# clfB, Clumping factor B, Staphylococcus aureus

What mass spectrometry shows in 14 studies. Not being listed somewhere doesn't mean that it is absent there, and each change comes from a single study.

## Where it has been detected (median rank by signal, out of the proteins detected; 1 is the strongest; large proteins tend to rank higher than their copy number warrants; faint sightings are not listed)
cultured cells: no. 550 of 1500 (10 studies, middle half 350 to 740)

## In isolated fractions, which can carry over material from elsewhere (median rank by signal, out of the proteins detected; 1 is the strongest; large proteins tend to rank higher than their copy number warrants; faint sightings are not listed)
cultured cells, cell surface: no. 140 of 750 (1 study)
cultured cells, culture medium: no. 120 of 540 (4 studies, 66 to 160)

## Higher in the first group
stationary phase vs exponential phase [Staphylococcus aureus NCTC8325 cultures in Mueller-Hinton broth]: 2.8× (n=4)
xdrA mutant vs wild type, mid-exponential phase (5 h) [secreted proteins (TCA-precipitated culture supernatant) of Staphylococcus aureus USA300 LAC grown in TSB for 5 h]: 1.9× (n=3)
monensin-resistant mutant 2 vs susceptible parent strain [Staphylococcus aureus USA300 JE2 strains grown in Mueller-Hinton broth]: 1.7× (n=2)
monensin-resistant mutant 4 vs susceptible parent strain [Staphylococcus aureus USA300 JE2 strains grown in Mueller-Hinton broth]: 1.7× (n=2)
500 µM 2,2-dipyridyl (6 h) vs untreated [Staphylococcus aureus USA300 LAC wild-type cells grown in TSB]: 1.8× (n=3)
6 µM L15 (5 h) vs DMSO [Staphylococcus aureus USA300 Lac (JE2) cells]: 6.5× (n=4)
growth in milk vs growth on bovine serum [Staphylococcus aureus JE2 (MRSA) cultures grown on agar]: 9.5× (n=5)

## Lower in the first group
sorafenib-resistant isolate (2nd) vs wild type [Staphylococcus aureus NCTC 8325 cells grown in B medium]: 2.4× (n=4)
monensin-resistant mutant 1 vs susceptible parent strain [Staphylococcus aureus USA300 JE2 strains grown in Mueller-Hinton broth]: 1.4× (n=2)
6 h vs 3 h of growth [cells of Staphylococcus aureus USA300 LAC grown in TSB]: 2.1× (n=4)
16 h vs 3 h of growth [cells of Staphylococcus aureus USA300 LAC grown in TSB]: 2.5× (n=4)
16 h vs 3 h of growth [secreted proteins from Staphylococcus aureus USA300 LAC cultures grown in TSB]: 2.9× (n=4)
growth on bovine serum vs growth on BHI [Staphylococcus aureus JE2 (MRSA) cultures grown on agar]: 25× (n=5)
growth in milk vs growth on BHI [Staphylococcus aureus JE2 (MRSA) cultures grown on agar]: 2.6× (n=5)